ASR5 – Abscisic stress-ripening protein 5 in Oryza sativa [Q53JF7]

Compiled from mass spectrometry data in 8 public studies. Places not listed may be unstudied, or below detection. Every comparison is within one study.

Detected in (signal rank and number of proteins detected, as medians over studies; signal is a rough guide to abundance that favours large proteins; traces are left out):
- shoot (Oryza sativa with Rhizoctonia solani): rank 220 of 4300 (1 study)
- shoot: rank 260 of 4300 (1 study)
- seedling: rank 720 of 4200 (1 study)
- leaf: rank 3200 of 7500 (5 studies, 1000 to 6700)

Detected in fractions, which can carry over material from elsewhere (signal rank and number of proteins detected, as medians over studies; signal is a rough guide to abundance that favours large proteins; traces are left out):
- leaf, plasma membrane: rank 250 of 2000 (1 study)